**Rattus norvegicus Me1, NADP-dependent malic enzyme [P13697]**

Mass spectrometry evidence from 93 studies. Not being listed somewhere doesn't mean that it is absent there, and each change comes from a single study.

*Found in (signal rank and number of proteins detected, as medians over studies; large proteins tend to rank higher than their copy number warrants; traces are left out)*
  ovary — #73 of 2400 (1 study)
  INS-1 832/13 cells — #220 of 3200 (1 study)
  Sertoli cells — #280 of 4400 (1 study)
  testis — #270 of 3000 (4 studies, 230 to 300)
  PC12 cells — #300 of 3600 (3 studies, 290 to 430)
  spermatids — #370 of 4200 (1 study)
  spermatocytes — #380 of 4300 (1 study)
  trigeminal ganglion — #420 of 4800 (1 study)
  cultured neuronal cells — #510 of 6300 (1 study)
  RCS cells — #380 of 3400 (1 study)
  saliva — #130 of 360 (1 study)
  cerebellar white matter — #480 of 4900 (1 study)
  spinal dorsal horn — #310 of 1700 (1 study)
  INS-1E cells — #650 of 6300 (2 studies, 540 to 750)
  prostate — #520 of 3900 (1 study)
  INS-1 cells — #600 of 5000 (1 study)
  cardiac fibroblasts — #470 of 2800 (1 study)
  spinal cord — #680 of 5500 (4 studies, 480 to 1700)
  primary hepatocytes — #480 of 2200 (1 study)
  oligodendrocyte precursor cells — #640 of 3400 (1 study)
  hippocampus — #740 of 4400 (9 studies, middle half 650 to 1100)
  cortical neurons — #800 of 4700 (1 study)
  lateral septum — #730 of 3800 (1 study)
  liver — #710 of 3300 (12 studies, middle half 460 to 780)
  cardiomyocytes — #820 of 4200 (2 studies, 790 to 850)
  neocortex — #720 of 3300 (1 study)
  left ventricle — #950 of 5400 (1 study)
  cerebellum molecular layer — #950 of 5100 (1 study)
  medial prefrontal cortex — #970 of 4500 (1 study)
  frontal cortex — #1100 of 5800 (2 studies, 940 to 1300)
  brain — #800 of 2800 (6 studies, 630 to 1100)
  right ventricle — #1100 of 5300 (1 study)
  neurointermediate lobe of pituitary — #1300 of 7400 (2 studies, 980 to 1700)
  skeletal muscle — #790 of 2600 (2 studies, 740 to 840)
  NR8383 cells — #950 of 3700 (2 studies, 670 to 1200)
  kidney — #1000 of 4000 (6 studies, 680 to 1100)
  cerebrospinal fluid — #500 of 990 (1 study)
  heart — #930 of 3200 (10 studies, middle half 870 to 1200)
  heart left ventricle — #1000 of 3300 (4 studies, 780 to 1700)
  muscle — #660 of 1400 (1 study)
  astrocytes — #1100 of 3700 (1 study)
  cardiomyocyte-neuron co-culture — #890 of 2500 (1 study)
  bronchoalveolar lavage fluid — #600 of 1100 (1 study)
  skin — #510 of 780 (1 study)
  medial amygdala — #1200 of 4500 (1 study)
  NR8383 macrophages — #680 of 1300 (1 study)
  cochlea — #850 of 2000 (1 study)
  left atrium — #1500 of 5600 (1 study)
  thymus — #1300 of 3800 (1 study)
  right atrium — #1600 of 5700 (1 study)
  nucleus accumbens — #1800 of 5900 (2 studies, 530 to 3100)
  urine — #1000 of 1900 (1 study)
  submandibular gland — #1800 of 4700 (1 study)
  lung — #1900 of 5100 (3 studies, 1500 to 2200)
  kidney tubules — #2100 of 5900 (1 study)
  heart ventricle — #1300 of 2100 (1 study)
  cerebral cortex — #1800 of 3900 (1 study)
  bone marrow mesenchymal stromal cells — #3300 of 7300 (1 study)
  R28 cells — #2900 of 4200 (1 study)

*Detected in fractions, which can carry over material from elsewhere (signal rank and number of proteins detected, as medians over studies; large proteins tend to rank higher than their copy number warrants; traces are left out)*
  INS-1E cells, cytoplasm — #240 of 6800 (1 study)
  prefrontal cortex, cytosol — #160 of 1200 (2 studies)
  prefrontal cortex, synaptosol — #150 of 850 (1 study)
  cultured neuronal cells, culture medium — #400 of 2900 (1 study)
  juxtamedullary renal cortex, depleted of abundant proteins — #320 of 1500 (1 study)
  outer renal cortex, depleted of abundant proteins — #340 of 1500 (1 study)
  PC12 cells, culture medium — #400 of 1900 (1 study)
  hippocampus, synaptoneurosomes — #600 of 3800 (1 study)
  L6 myoblasts, membranes — #920 of 6200 (1 study)
  frontal cortex, synaptosomes — #1200 of 6700 (1 study)

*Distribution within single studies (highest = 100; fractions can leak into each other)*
  left ventricle 100, right ventricle 81, left atrium 52, right atrium 43
  testis 100, liver 42, skeletal muscle 27, brain 26, down to spleen 4
  testis 100, skeletal muscle 30, kidney 28, lung 8
  testis 100, kidney 47, liver 43, brain 42
  fractions of INS-1E cells: cytoplasm 100, whole 33, membranes 1, nucleus 1

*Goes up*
  angiotumoroid (tumor cells plus microvascular fragments) vs microvascular fragment spheroid, in angiotumoroids of primary rat breast tumor cells co-cultured with adipose-derived microvascular fragments in low-attachment culture vs spheroids of rat adipose-derived microvascular fragments grown in low-attachment culture: 1.6× (n=4)
  doxorubicin vs saline, in hearts of young Sprague-Dawley rats, males and females pooled: 1.5× (n=6)
  high-dose disulfiram vs control diet, in liver of adult male Sprague-Dawley rats fed a standard diet: 1.8× (n=8)
  ZSF1 obese HFpEF vs WKY control, in liver of rats: 4.7× (n=5)
  6 days of differentiation vs undifferentiated, in primary oligodendrocyte precursor cells from neonatal rat cortex, differentiated in culture: 2.1× (n=2)
  ATG5 knockout vs wild type, in rat PC12 cells (total cell lysate): 2.1× (n=3)

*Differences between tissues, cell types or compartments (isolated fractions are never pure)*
  cardiac fibroblasts vs cardiomyocytes, in Rattus norvegicus: 2.3× higher (n=3)
  cytoplasm vs total lysate, in Rattus norvegicus INS-1E cells: 2.3× higher (n=3)
  membrane fraction vs total lysate, in Rattus norvegicus INS-1E cells: 39× lower (n=3)
  nucleus vs total lysate, in Rattus norvegicus INS-1E cells: 34× lower (n=3)
  kidney vs lung, in Rattus norvegicus: 4.8× higher (n=8, technical repeats)
  tubules vs glomeruli, after ex vivo perifusion, in Rattus norvegicus: 7.9× higher (n=3)
  left atrium vs left ventricle, in heart tissue of rats: 1.9× lower (n=3)
  lung vs kidney, in Rattus norvegicus: 3.8× lower (n=4)
  right atrium vs right ventricle, in heart tissue of rats: 1.9× lower (n=3)
  skeletal muscle vs heart, in Rattus norvegicus: 2× higher (n=8, technical repeats)
  testis vs liver, both fresh frozen, in Rattus norvegicus: 3.2× higher (n=4)
  testis vs kidney, in Rattus norvegicus: 3.6× higher (n=4)
  testis vs liver, in Rattus norvegicus: 2.2× higher (n=3)